Title: PC O-36:5

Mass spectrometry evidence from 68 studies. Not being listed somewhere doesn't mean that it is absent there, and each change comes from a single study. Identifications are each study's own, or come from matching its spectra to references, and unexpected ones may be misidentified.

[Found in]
- blood plasma (Homo sapiens): 8 studies
- blood serum (Homo sapiens): 6 studies
- blood plasma (Mus musculus): 5 studies
- liver (Mus musculus): 5 studies
- blood serum (Mus musculus): 4 studies
- skeletal muscle (Mus musculus): 3 studies
- blood serum (Rattus norvegicus): 3 studies
- blood plasma (Rattus norvegicus): 3 studies
- feces (Homo sapiens): 2 studies
- C2C12 cells (Mus musculus): 2 studies
- heart (Mus musculus): 2 studies
- basal ganglia (Mus musculus): 2 studies
- cerebellum (Mus musculus): 2 studies
- cerebral cortex (Mus musculus): 2 studies
- hippocampus (Mus musculus): 2 studies
- hypothalamus (Mus musculus): 2 studies
- medulla (Mus musculus): 2 studies
- midbrain (Mus musculus): 2 studies
- olfactory bulb (Mus musculus): 2 studies
- pons (Mus musculus): 2 studies
- thalamus (Mus musculus): 2 studies
- brain (Mus musculus): 2 studies
- liver (Rattus norvegicus): 2 studies
- blood serum (Bos taurus): 1 study
- blood plasma (Canis lupus familiaris): 1 study
- skeletal muscle (Danio rerio): 1 study
- fruit (Fragaria x ananassa): 1 study
- whole body (Haemonchus contortus): 1 study
- HEK293 cells (Homo sapiens): 1 study
- urine (Homo sapiens): 1 study
- breast milk (Homo sapiens): 1 study
- melanoma xenograft tumor (Homo sapiens with Mus musculus): 1 study
- 22Rv1 cells (Homo sapiens): 1 study
- induced pluripotent stem cells (Homo sapiens): 1 study
- pluripotent stem cells (Homo sapiens): 1 study
- definitive endoderm (Homo sapiens): 1 study
- anterior foregut endoderm (Homo sapiens): 1 study
- lung progenitor cells (Homo sapiens): 1 study
- hepatocytes (Homo sapiens): 1 study
- HCT116 cells (Homo sapiens): 1 study
- brain organoids (Homo sapiens): 1 study
- HepG2 cells (Homo sapiens): 1 study
- prostate cell lines (Homo sapiens): 1 study
- superior frontal grey matter (Homo sapiens): 1 study
- superior frontal white matter (Homo sapiens): 1 study
- superior parietal grey matter (Homo sapiens): 1 study
- superior parietal white matter (Homo sapiens): 1 study
- thyroid (Homo sapiens): 1 study
- A375 cells (Homo sapiens): 1 study
- MIA PaCa-2 cells (Homo sapiens): 1 study
- blood (Homo sapiens): 1 study
- peritoneal fluid (Homo sapiens): 1 study
- HT-1080 cells (Homo sapiens): 1 study
- adrenal gland (Mus musculus): 1 study
- brown adipose tissue (Mus musculus): 1 study
- ear skin (Mus musculus): 1 study
- eye (Mus musculus): 1 study
- feces (Mus musculus): 1 study
- kidney (Mus musculus): 1 study
- small intestine (Mus musculus): 1 study
- white adipose tissue (Mus musculus): 1 study
- epididymal adipose tissue (Mus musculus): 1 study
- spinal cord (Mus musculus): 1 study
- lung (Mus musculus): 1 study
- heart ventricle (Mus musculus): 1 study
- liver tumor (Mus musculus): 1 study
- mPDAC1 cells (Mus musculus): 1 study
- pancreatic cancer cells (Mus musculus): 1 study
- blood serum (Oncorhynchus mykiss): 1 study
- hippocampus (Rattus norvegicus): 1 study
- cortex (Rattus norvegicus): 1 study
- hypothalamus (Rattus norvegicus): 1 study
- gastrocnemius muscle (Rattus norvegicus): 1 study
- skeletal muscle (vastus lateralis) (Rattus norvegicus): 1 study
- heart (Rattus norvegicus): 1 study
- kidney (Rattus norvegicus): 1 study
- adrenal gland (Rattus norvegicus): 1 study
- colon (Rattus norvegicus): 1 study
- spleen (Rattus norvegicus): 1 study
- ovary (Rattus norvegicus): 1 study
- lung (Rattus norvegicus): 1 study
- small intestine (Rattus norvegicus): 1 study
- brown adipose tissue (Rattus norvegicus): 1 study
- white adipose tissue (Rattus norvegicus): 1 study
- vena cava (Rattus norvegicus): 1 study

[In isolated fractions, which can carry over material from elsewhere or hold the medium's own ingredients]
- endometrial mesenchymal stem cells, culture medium (Homo sapiens): 1 study
- HT-29 cells, culture medium (Homo sapiens): 1 study
- Caco-2 cells, culture medium (Homo sapiens): 1 study
- skeletal muscle, mitochondria (Homo sapiens): 1 study
- skeletal muscle, mitochondria (Mus musculus): 1 study
- kidney cortex, mitochondria (Rattus norvegicus): 1 study

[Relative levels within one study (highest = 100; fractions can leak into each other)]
- Mus musculus: basal ganglia 100, olfactory bulb 82, cerebellum 43, medulla 40, down to midbrain 22

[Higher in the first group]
- long-chain triglyceride ketogenic diet vs control diet [plasma of mice bearing A375 human melanoma xenografts]: 1.9× (n=11)
- LCT-MCT ketogenic diet vs control diet [plasma of mice bearing A375 human melanoma xenografts]: 1.9× (n=10)
- long-chain triglyceride ketogenic diet vs control diet [plasma of mice bearing WM3000 human melanoma xenografts]: 1.9× (n=12)
- LCT-MCT ketogenic diet vs control diet [plasma of mice bearing WM3000 human melanoma xenografts]: 1.9× (n=12); this study has 4 more such comparisons
- alkylglycerol diet vs standard chow, in dilated cardiomyopathy [blood plasma of 26-week-old female mice]: 4.9× (n=7)
- alkylglycerol diet vs standard chow, in non-transgenic mice [blood plasma of 26-week-old female mice]: 4.7× (n=11)
- alkylglycerol diet vs standard chow, in dilated cardiomyopathy [blood plasma of 26-week-old male mice]: 2.7× (n=8)
- outer layer of 3D spheroid vs 2D monolayer [human HCT 116 colon carcinoma cells]: 3× (n=4)
- alkylglycerol diet vs standard chow, in dilated cardiomyopathy [ventricles of 26-week-old female mice]: 2.7× (n=7)
- alkylglycerol diet vs standard chow, in non-transgenic mice [ventricles of 26-week-old female mice]: 4.2× (n=11)
- alkylglycerol diet vs standard chow, in dilated cardiomyopathy [ventricles of 26-week-old male mice]: 2.5× (n=8)
- alkylglycerol diet vs standard chow, in non-transgenic mice [ventricles of 26-week-old male mice]: 3.6× (n=7)
- Cre-positive (Myrf loss) vs Cre-negative, 12 weeks after tamoxifen [spinal cord of Plp1-iCKO-Myrf mice]: 2× (n=5)

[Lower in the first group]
- tetracosactide (25 weeks) vs before treatment [blood plasma of fasted adult Beagle dogs in the tetracosactide study]: 2.1× (n=6)
- lauric acid-rich diet vs normal chow, both with vehicle [plasma of female mice with experimental autoimmune encephalomyelitis]: 3.2× (n=9)
- deoxycholic acid in drinking water vs plain water, both on chow diet [serum of adult male C57BL/6 mice]: 6.2× (n=11)
- PTEN, TP53, CDKN2A and CDKN2B knockout vs wild type, both 1 month old [human iPSC-derived brain organoids]: 2.2× (n=5)
- Fads2 knockout vs wild type [ear skin of 8-10 week old male C57BL/6J mice]: 3.8× (n=3)
- Fads2 knockout vs wild type [eye of 8-10 week old male C57BL/6J mice]: 4.3× (n=3)
- Fads2 knockout vs wild type [kidney of 8-10 week old male C57BL/6J mice]: 2.4× (n=3)
- lipid-depleted vs lipid-replete serum, in TIFM [KrasG12D; Trp53-null mouse pancreatic ductal adenocarcinoma cells (mPDAC1) cultured in TIFM]: 1.6× (n=3)
- 8 weeks of endurance training vs sedentary control [vastus lateralis muscle of adult female F344 rats]: 1.5× (n=5)
- dnPI3K transgene (homozygous) vs non-transgenic, females [ventricles of approximately 20-week-old female FVB/N mice]: 1.5× (n=11)

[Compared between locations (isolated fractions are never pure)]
- cerebellum vs cerebral cortex, both 16 weeks old [Mus musculus]: 2× lower (n=16)
- olfactory bulb vs cerebral cortex [brain regions of 92-week-old wild-type C57BL/6N mice]: 2.2× higher (n=15)